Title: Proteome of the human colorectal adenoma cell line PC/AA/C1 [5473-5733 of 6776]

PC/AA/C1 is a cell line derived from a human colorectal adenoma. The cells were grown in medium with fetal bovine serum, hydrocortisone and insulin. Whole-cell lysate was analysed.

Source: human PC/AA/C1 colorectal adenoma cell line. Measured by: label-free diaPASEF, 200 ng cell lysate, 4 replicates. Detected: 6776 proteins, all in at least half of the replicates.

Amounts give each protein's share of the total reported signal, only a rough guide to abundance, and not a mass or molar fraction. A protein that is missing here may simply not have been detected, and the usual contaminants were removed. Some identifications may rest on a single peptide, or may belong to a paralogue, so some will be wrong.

symbol,accession,description,abundance (ppm),seen in
DDX60L,Q5H9U9,Probable ATP-dependent RNA helicase DDX60-like,7.3,3/4
ZNF597,Q96LX8,Zinc finger protein 597,7.3,4/4
TTC7A,Q9ULT0,Tetratricopeptide repeat protein 7A,7.3,4/4
EIPR1,Q53HC9,EARP and GARP complex-interacting protein 1,7.3,4/4
DHX29,Q7Z478,ATP-dependent RNA helicase DHX29,7.3,4/4
ZFYVE16,Q7Z3T8,Zinc finger FYVE domain-containing protein 16,7.3,4/4
IFRD2,Q12894,Interferon-related developmental regulator 2,7.3,4/4
RP9,Q8TA86,Retinitis pigmentosa 9 protein,7.3,4/4
CASP2,P42575,Caspase-2,7.3,4/4
MPP7,Q5T2T1,MAGUK p55 subfamily member 7,7.3,4/4
NCAPD2,Q15021,Condensin complex subunit 1,7.3,4/4
EIF2B1,Q14232,Translation initiation factor eIF2B subunit alpha,7.3,4/4
ERBB3,P21860,Receptor tyrosine-protein kinase erbB-3,7.3,4/4
CCDC120,Q96HB5,Coiled-coil domain-containing protein 120,7.3,4/4
BTBD2,Q9BX70,BTB/POZ domain-containing protein 2,7.3,4/4
EXOG,Q9Y2C4,"Nuclease EXOG, mitochondrial",7.3,4/4
CCDC18,Q5T9S5,Coiled-coil domain-containing protein 18,7.3,4/4
USP54,Q70EL1,Ubiquitin carboxyl-terminal hydrolase 54,7.3,4/4
TIGAR,Q9NQ88,"Fructose-2,6-bisphosphatase TIGAR",7.3,4/4
ZMYM4,Q5VZL5,Zinc finger MYM-type protein 4,7.2,4/4
DDX60,Q8IY21,Probable ATP-dependent RNA helicase DDX60,7.2,4/4
WDR70,Q9NW82,WD repeat-containing protein 70,7.2,4/4
EFL1,Q7Z2Z2,Elongation factor-like GTPase 1,7.2,4/4
DYNLT1,P63172,Dynein light chain Tctex-type 1,7.2,4/4
PTGR2,Q8N8N7,Prostaglandin reductase 2,7.2,4/4
CBR4,Q8N4T8,3-oxoacyl-[acyl-carrier-protein] reductase,7.2,4/4
SARAF,Q96BY9,Store-operated calcium entry-associated regulatory factor,7.2,4/4
MAIP1,Q8WWC4,"m-AAA protease-interacting protein 1, mitochondrial",7.2,4/4
MLLT10,P55197,Protein AF-10,7.2,4/4
MTMR6,Q9Y217,"Phosphatidylinositol-3,5-bisphosphate 3-phosphatase MTMR6",7.2,4/4
ZNF638,Q14966,Zinc finger protein 638,7.2,4/4
NUDT22,Q9BRQ3,Uridine diphosphate glucose pyrophosphatase NUDT22,7.2,3/4
MED25,Q71SY5,Mediator of RNA polymerase II transcription subunit 25,7.2,4/4
HFE,Q30201,Hereditary hemochromatosis protein,7.2,4/4
SEL1L3,Q68CR1,Protein sel-1 homolog 3,7.2,4/4
TYK2,P29597,Non-receptor tyrosine-protein kinase TYK2,7.2,4/4
NFIL3,Q16649,Nuclear factor interleukin-3-regulated protein,7.2,4/4
ITGB3BP,Q13352,Centromere protein R,7.2,4/4
SCYL1,Q96KG9,N-terminal kinase-like protein,7.2,4/4
ANKFY1,Q9P2R3,Rabankyrin-5,7.2,4/4
RAD18,Q9NS91,E3 ubiquitin-protein ligase RAD18,7.1,3/4
CDK16,Q00536,Cyclin-dependent kinase 16,7.1,4/4
PTPN3,P26045,Tyrosine-protein phosphatase non-receptor type 3,7.1,4/4
FAM76A,Q8TAV0,Protein FAM76A,7.1,4/4
EHHADH,Q08426,Peroxisomal bifunctional enzyme,7.1,4/4
AGO1,Q9UL18,Protein argonaute-1,7.1,3/4
NADSYN1,Q6IA69,Glutamine-dependent NAD(+) synthetase,7.1,4/4
ARID2,Q68CP9,AT-rich interactive domain-containing protein 2,7.1,4/4
CRLF3,Q8IUI8,Cytokine receptor-like factor 3,7.1,4/4
PSMB10,P40306,Proteasome subunit beta type-10,7.1,4/4
SRGAP2,O75044,SLIT-ROBO Rho GTPase-activating protein 2,7.1,3/4
GGCX,P38435,Vitamin K-dependent gamma-carboxylase,7.1,4/4
HSD11B2,P80365,11-beta-hydroxysteroid dehydrogenase type 2,7.1,4/4
ZNF496,Q96IT1,Zinc finger protein 496,7.1,3/4
IQGAP3,Q86VI3,Ras GTPase-activating-like protein IQGAP3,7.1,4/4
FOXA2,Q9Y261,Hepatocyte nuclear factor 3-beta,7.1,4/4
NAE1,Q13564,NEDD8-activating enzyme E1 regulatory subunit,7.1,4/4
ZNF511,Q8NB15,Zinc finger protein 511,7.1,4/4
PARVA,Q9NVD7,Alpha-parvin,7,4/4
ZNF800,Q2TB10,Zinc finger protein 800,7,4/4
A1CF,Q9NQ94,APOBEC1 complementation factor,7,4/4
GAN,Q9H2C0,Gigaxonin,7,4/4
EPB41L4B,Q9H329,Band 4.1-like protein 4B,7,4/4
DIS3L2,Q8IYB7,DIS3-like exonuclease 2,7,3/4
TRIM26,Q12899,Tripartite motif-containing protein 26,7,4/4
TRABD2B,A6NFA1,Metalloprotease TIKI2,7,3/4
ACTMAP,Q5BKX5,Actin maturation protease,7,4/4
TUBGCP4,Q9UGJ1,Gamma-tubulin complex component 4,7,3/4
SAPCD2,Q86UD0,Suppressor APC domain-containing protein 2,7,4/4
GDAP2,Q9NXN4,Ganglioside-induced differentiation-associated protein 2,7,4/4
RPS6KA1,Q15418,Ribosomal protein S6 kinase alpha-1,7,4/4
HID1,Q8IV36,Protein HID1,7,4/4
SIRT1,Q96EB6,NAD-dependent protein deacetylase sirtuin-1,7,4/4
TXNRD1,Q16881,"Thioredoxin reductase 1, cytoplasmic",7,4/4
CLASRP,Q8N2M8,CLK4-associating serine/arginine rich protein,7,4/4
PREPL,Q4J6C6,Prolyl endopeptidase-like,7,4/4
TMEM242,Q9NWH2,Transmembrane protein 242,7,4/4
NHLRC2,Q8NBF2,NHL repeat-containing protein 2,7,4/4
FBP2,O00757,"Fructose-1,6-bisphosphatase isozyme 2",7,4/4
TENT4B,Q8NDF8,Terminal nucleotidyltransferase 4B,7,4/4
ACOX3,O15254,Peroxisomal acyl-coenzyme A oxidase 3,7,4/4
NUDT16,Q96DE0,U8 snoRNA-decapping enzyme,7,4/4
TRMT2A,Q8IZ69,tRNA (uracil-5-)-methyltransferase homolog A,7,3/4
TMEM181,Q9P2C4,Transmembrane protein 181,7,4/4
BAZ1B,Q9UIG0,Tyrosine-protein kinase BAZ1B,7,4/4
MT-ND3,P03897,NADH-ubiquinone oxidoreductase chain 3,7,3/4
CREB3,O43889,Cyclic AMP-responsive element-binding protein 3,6.9,4/4
SLC35F5,Q8WV83,Solute carrier family 35 member F5,6.9,3/4
OVOS2,Q6IE36,,6.9,3/4
SASH1,O94885,SAM and SH3 domain-containing protein 1,6.9,4/4
GLS2,Q9UI32,"Glutaminase liver isoform, mitochondrial",6.9,4/4
NBR1,Q14596,Next to BRCA1 gene 1 protein,6.9,4/4
TMEM62,Q0P6H9,Transmembrane protein 62,6.9,4/4
PTPN2,P17706,Tyrosine-protein phosphatase non-receptor type 2,6.9,4/4
FAM204A,Q9H8W3,Protein FAM204A,6.9,4/4
ZNF688,P0C7X2,Zinc finger protein 688,6.9,4/4
TMEM223,A0PJW6,Transmembrane protein 223,6.9,4/4
LIN37,Q96GY3,Protein lin-37 homolog,6.9,4/4
GLCCI1,Q86VQ1,Glucocorticoid-induced transcript 1 protein,6.9,4/4
HAUS4,Q9H6D7,HAUS augmin-like complex subunit 4,6.9,4/4
PNPLA6,Q8IY17,Patatin-like phospholipase domain-containing protein 6,6.9,4/4
ATAD2B,Q9ULI0,ATPase family AAA domain-containing protein 2B,6.9,4/4
GTF2E2,P29084,Transcription initiation factor IIE subunit beta,6.9,4/4
GRAMD1C,Q8IYS0,Protein Aster-C,6.9,4/4
BPGM,P07738,Bisphosphoglycerate mutase,6.9,4/4
SMARCAD1,Q9H4L7,SWI/SNF-related matrix-associated actin-dependent regulator of chromatin subfamily A containing DEAD/H box 1,6.9,4/4
PGM1,P36871,Phosphoglucomutase-1,6.9,4/4
HMGCS2,P54868,"Hydroxymethylglutaryl-CoA synthase, mitochondrial",6.9,4/4
ZDHHC6,Q9H6R6,Palmitoyltransferase ZDHHC6,6.9,4/4
DBT,P11182,"Lipoamide acyltransferase component of branched-chain alpha-keto acid dehydrogenase complex, mitochondrial",6.9,4/4
ATP10B,O94823,Phospholipid-transporting ATPase VB,6.9,4/4
FBXO4,Q9UKT5,F-box only protein 4,6.9,4/4
DMAP1,Q9NPF5,DNA methyltransferase 1-associated protein 1,6.8,4/4
WDFY1,Q8IWB7,WD repeat and FYVE domain-containing protein 1,6.8,4/4
KANK4,Q5T7N3,KN motif and ankyrin repeat domain-containing protein 4,6.8,3/4
THG1L,Q9NWX6,Probable tRNA(His) guanylyltransferase,6.8,4/4
CBL,P22681,E3 ubiquitin-protein ligase CBL,6.8,4/4
SLC38A7,Q9NVC3,Sodium-coupled neutral amino acid transporter 7,6.8,4/4
YBEY,P58557,Endoribonuclease YbeY,6.8,4/4
ISG20,Q96AZ6,Interferon-stimulated gene 20 kDa protein,6.8,4/4
MINK1,Q8N4C8,Misshapen-like kinase 1,6.8,4/4
HNRNPCL3/HNRNPCL1/HNRNPCL4,B7ZW38,Heterogeneous nuclear ribonucleoprotein C-like 3,6.8,3/4
LARGE1,O95461,Xylosyl- and glucuronyltransferase LARGE1,6.8,3/4
CALCOCO1,Q9P1Z2,Calcium-binding and coiled-coil domain-containing protein 1,6.8,4/4
SRPK3,Q9UPE1,SRSF protein kinase 3,6.8,3/4
AURKA,O14965,Aurora kinase A,6.8,4/4
SLC25A25,Q6KCM7,Mitochondrial adenyl nucleotide antiporter SLC25A25,6.8,4/4
BAG5,Q9UL15,BAG family molecular chaperone regulator 5,6.8,4/4
WWP2,O00308,NEDD4-like E3 ubiquitin-protein ligase WWP2,6.8,3/4
USP39,Q53GS9,Ubiquitin carboxyl-terminal hydrolase 39,6.8,4/4
TMEM120A,Q9BXJ8,Transmembrane protein 120A,6.8,4/4
PTPN6,P29350,Tyrosine-protein phosphatase non-receptor type 6,6.8,4/4
KMT2A,Q03164,Histone-lysine N-methyltransferase 2A,6.8,4/4
JAGN1,Q8N5M9,Protein jagunal homolog 1,6.8,4/4
NMRK1,Q9NWW6,Nicotinamide riboside kinase 1,6.8,4/4
FRMD8,Q9BZ67,FERM domain-containing protein 8,6.8,4/4
FHL1,Q13642,Four and a half LIM domains protein 1,6.7,4/4
CDR2L,Q86X02,Cerebellar degeneration-related protein 2-like,6.7,4/4
DAAM1,Q9Y4D1,Disheveled-associated activator of morphogenesis 1,6.7,4/4
ERF,P50548,ETS domain-containing transcription factor ERF,6.7,4/4
MTERF4,Q7Z6M4,"Transcription termination factor 4, mitochondrial",6.7,4/4
SPTLC2,O15270,Serine palmitoyltransferase 2,6.7,4/4
PLEKHA1,Q9HB21,Pleckstrin homology domain-containing family A member 1,6.7,4/4
SETD3,Q86TU7,Actin-histidine N-methyltransferase,6.7,4/4
ACSF2,Q96CM8,"Medium-chain acyl-CoA ligase ACSF2, mitochondrial",6.7,4/4
GTF3C6,Q969F1,General transcription factor 3C polypeptide 6,6.7,4/4
HMCES,Q96FZ2,Abasic site processing protein HMCES,6.7,4/4
CCDC137,Q6PK04,Coiled-coil domain-containing protein 137,6.7,4/4
ACVR1,Q04771,Activin receptor type-1,6.7,4/4
NES,P48681,Nestin,6.7,4/4
USP12/USP46,O75317,Ubiquitin carboxyl-terminal hydrolase 12,6.7,4/4
ENPP1,P22413,Ectonucleotide pyrophosphatase/phosphodiesterase family member 1,6.7,4/4
METTL2B,Q6P1Q9,tRNA N(3)-cytidine methyltransferase METTL2B,6.7,4/4
ACAD10,Q6JQN1,Acyl-CoA dehydrogenase family member 10,6.7,4/4
NECAP2,Q9NVZ3,Adaptin ear-binding coat-associated protein 2,6.6,4/4
MTREX,P42285,Exosome RNA helicase MTR4,6.6,4/4
PFN2,P35080,Profilin-2,6.6,4/4
PPP2R5D,Q14738,Serine/threonine-protein phosphatase 2A 56 kDa regulatory subunit delta isoform,6.6,4/4
SELENOT,P62341,Thioredoxin reductase-like selenoprotein T,6.6,4/4
GCNT3,O95395,"Beta-1,3-galactosyl-O-glycosyl-glycoprotein beta-1,6-N-acetylglucosaminyltransferase 3",6.6,4/4
ARHGAP26,Q9UNA1,Rho GTPase-activating protein 26,6.6,4/4
SLC39A11,Q8N1S5,Zinc transporter ZIP11,6.6,4/4
FEZ2,Q9UHY8,Fasciculation and elongation protein zeta-2,6.6,4/4
PRPF38A,Q8NAV1,Pre-mRNA-splicing factor 38A,6.6,4/4
UGGT2,Q9NYU1,UDP-glucose:glycoprotein glucosyltransferase 2,6.6,4/4
GYS1,P13807,"Glycogen [starch] synthase, muscle",6.6,4/4
AARSD1,Q9BTE6,Alanyl-tRNA editing protein Aarsd1,6.6,4/4
ZW10,O43264,Centromere/kinetochore protein zw10 homolog,6.6,4/4
LRP6,O75581,Low-density lipoprotein receptor-related protein 6,6.6,4/4
MCC,P23508,Colorectal mutant cancer protein,6.6,4/4
CEP97,Q8IW35,Centrosomal protein of 97 kDa,6.6,4/4
SUN1,O94901,SUN domain-containing protein 1,6.6,4/4
RIOK1,Q9BRS2,Serine/threonine-protein kinase RIO1,6.6,4/4
KRTCAP3,Q53RY4,Keratinocyte-associated protein 3,6.6,4/4
STK38L,Q9Y2H1,Serine/threonine-protein kinase 38-like,6.6,3/4
CHMP1B,Q7LBR1,Charged multivesicular body protein 1b,6.6,4/4
RIC8A,Q9NPQ8,Chaperone Ric-8A,6.6,4/4
ZC3H7A,Q8IWR0,Zinc finger CCCH domain-containing protein 7A,6.6,4/4
KANK3,Q6NY19,KN motif and ankyrin repeat domain-containing protein 3,6.6,4/4
WASHC4,Q2M389,WASH complex subunit 4,6.6,4/4
PODXL2,Q9NZ53,Podocalyxin-like protein 2,6.6,4/4
RIPK2,O43353,Receptor-interacting serine/threonine-protein kinase 2,6.5,3/4
ABCB6,Q9NP58,ATP-binding cassette sub-family B member 6,6.5,4/4
EFCAB5,A4FU69,EF-hand calcium-binding domain-containing protein 5,6.5,2/4
ANAPC1,Q9H1A4,Anaphase-promoting complex subunit 1,6.5,4/4
MND1,Q9BWT6,Meiotic nuclear division protein 1 homolog,6.5,4/4
APH1A,Q96BI3,Gamma-secretase subunit APH-1A,6.5,4/4
SPAG5,Q96R06,Sperm-associated antigen 5,6.5,4/4
ZC3H7B,Q9UGR2,Zinc finger CCCH domain-containing protein 7B,6.5,4/4
KDM3B,Q7LBC6,Lysine-specific demethylase 3B,6.5,4/4
OSBPL5,Q9H0X9,Oxysterol-binding protein-related protein 5,6.5,4/4
CCZ1B/CCZ1,P86790,Vacuolar fusion protein CCZ1 homolog B,6.5,4/4
RTN4R,Q9BZR6,Reticulon-4 receptor,6.5,4/4
FAM98C,Q17RN3,Protein FAM98C,6.5,4/4
MYRF,Q9Y2G1,Myelin regulatory factor,6.5,4/4
ST3GAL4,Q11206,"CMP-N-acetylneuraminate-beta-galactosamide-alpha-2,3-sialyltransferase 4",6.5,4/4
ARHGAP12,Q8IWW6,Rho GTPase-activating protein 12,6.5,4/4
SEMA4D,Q92854,Semaphorin-4D,6.5,4/4
GMFG,O60234,Glia maturation factor gamma,6.5,4/4
ERGIC2,Q96RQ1,Endoplasmic reticulum-Golgi intermediate compartment protein 2,6.5,4/4
PLEKHS1,Q5SXH7,Pleckstrin homology domain-containing family S member 1,6.5,4/4
CST6,Q15828,Cystatin-M,6.5,4/4
TAF5,Q15542,Transcription initiation factor TFIID subunit 5,6.5,4/4
TWF2,Q6IBS0,Twinfilin-2,6.5,4/4
TRIM31,Q9BZY9,E3 ubiquitin-protein ligase TRIM31,6.4,4/4
NPAT,Q14207,Protein NPAT,6.4,4/4
DHX30,Q7L2E3,ATP-dependent RNA helicase DHX30,6.4,4/4
DERL1,Q9BUN8,Derlin-1,6.4,4/4
PPP1R21,Q6ZMI0,Protein phosphatase 1 regulatory subunit 21,6.4,4/4
PHF12,Q96QT6,PHD finger protein 12,6.4,3/4
OXSM,Q9NWU1,"3-oxoacyl-[acyl-carrier-protein] synthase, mitochondrial",6.4,4/4
RNF6,Q9Y252,E3 ubiquitin-protein ligase RNF6,6.4,4/4
ARHGEF16,Q5VV41,Rho guanine nucleotide exchange factor 16,6.4,4/4
TMPPE,Q6ZT21,Transmembrane protein with metallophosphoesterase domain,6.4,4/4
MGA,Q8IWI9,MAX gene-associated protein,6.4,4/4
JAG2,Q9Y219,Protein jagged-2,6.4,4/4
PHLDB2,Q86SQ0,Pleckstrin homology-like domain family B member 2,6.4,4/4
CYP20A1,Q6UW02,Cytochrome P450 20A1,6.4,4/4
KIF4A,O95239,Chromosome-associated kinesin KIF4A,6.4,4/4
NMD3,Q96D46,60S ribosomal export protein NMD3,6.4,4/4
PIGH,Q14442,Phosphatidylinositol N-acetylglucosaminyltransferase subunit H,6.3,4/4
TBC1D10B,Q4KMP7,TBC1 domain family member 10B,6.3,4/4
NAGK,Q9UJ70,N-acetyl-D-glucosamine kinase,6.3,4/4
MARF1,Q9Y4F3,Meiosis regulator and mRNA stability factor 1,6.3,4/4
SYT7,O43581,Synaptotagmin-7,6.3,4/4
TXNDC11,Q6PKC3,Thioredoxin domain-containing protein 11,6.3,3/4
RPS6KB1,P23443,Ribosomal protein S6 kinase beta-1,6.3,4/4
ATE1,O95260,Arginyl-tRNA--protein transferase 1,6.3,4/4
RABGGTA,Q92696,Geranylgeranyl transferase type-2 subunit alpha,6.3,3/4
ITPR2,Q14571,"Inositol 1,4,5-trisphosphate-gated calcium channel ITPR2",6.3,4/4
GSTZ1,O43708,Maleylacetoacetate isomerase,6.3,4/4
WASF1,Q92558,Actin-binding protein WASF1,6.3,3/4
SNN,O75324,Stannin,6.3,4/4
CCDC167,Q9P0B6,Coiled-coil domain-containing protein 167,6.3,4/4
SPRING1,Q9H741,SREBP regulating gene protein,6.3,4/4
DNAAF5,Q86Y56,Dynein axonemal assembly factor 5,6.3,4/4
SH3D19,Q5HYK7,SH3 domain-containing protein 19,6.3,4/4
PBK,Q96KB5,Lymphokine-activated killer T-cell-originated protein kinase,6.3,3/4
APPL2,Q8NEU8,DCC-interacting protein 13-beta,6.3,4/4
DVL2,O14641,Segment polarity protein dishevelled homolog DVL-2,6.2,3/4
MCCC1,Q96RQ3,"Methylcrotonoyl-CoA carboxylase subunit alpha, mitochondrial",6.2,4/4
GMIP,Q9P107,GEM-interacting protein,6.2,4/4
UBE3C,Q15386,Ubiquitin-protein ligase E3C,6.2,4/4
KAT7,O95251,Histone acetyltransferase KAT7,6.2,4/4
TDRKH,Q9Y2W6,Tudor and KH domain-containing protein,6.2,4/4
SENP8,Q96LD8,Sentrin-specific protease 8,6.2,4/4
ACSS1,Q9NUB1,"Acetyl-coenzyme A synthetase 2-like, mitochondrial",6.2,4/4
ZNF384,Q8TF68,Zinc finger protein 384,6.2,3/4
TRMT10A,Q8TBZ6,tRNA methyltransferase 10 homolog A,6.2,4/4
PSMG2,Q969U7,Proteasome assembly chaperone 2,6.2,4/4
MEF2A,Q02078,Myocyte-specific enhancer factor 2A,6.2,4/4
PRADC1,Q9BSG0,Protease-associated domain-containing protein 1,6.2,4/4
RO60,P10155,RNA-binding protein RO60,6.2,4/4
ATP11B,Q9Y2G3,Phospholipid-transporting ATPase IF,6.2,4/4
SPRED2,Q7Z698,"Sprouty-related, EVH1 domain-containing protein 2",6.2,4/4
OSBPL9,Q96SU4,Oxysterol-binding protein-related protein 9,6.2,4/4
ANKH,Q9HCJ1,Mineralization regulator ANKH,6.2,4/4
TCP11L1,Q9NUJ3,T-complex protein 11-like protein 1,6.2,4/4
VPS8,Q8N3P4,Vacuolar protein sorting-associated protein 8 homolog,6.2,3/4
ACSM3,Q53FZ2,"Acyl-coenzyme A synthetase ACSM3, mitochondrial",6.2,4/4
NUDT19,A8MXV4,Acyl-coenzyme A diphosphatase NUDT19,6.2,4/4